**PA14_39520 Putative hydroxylase large subunit in Pseudomonas aeruginosa**

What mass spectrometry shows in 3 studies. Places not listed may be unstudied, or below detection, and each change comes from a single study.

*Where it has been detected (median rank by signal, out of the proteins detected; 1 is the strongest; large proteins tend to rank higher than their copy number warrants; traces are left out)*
  pellicle biofilm: #770 of 1800 (1 study)
  cultured cells: #2100 of 3600 (2 studies, 1400 to 2900)

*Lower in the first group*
  nutrient-replete growth vs 48 h nitrogen starvation [Pseudomonas aeruginosa UCBPP-PA14 cells in MOPS minimal medium]: 18× (n=4)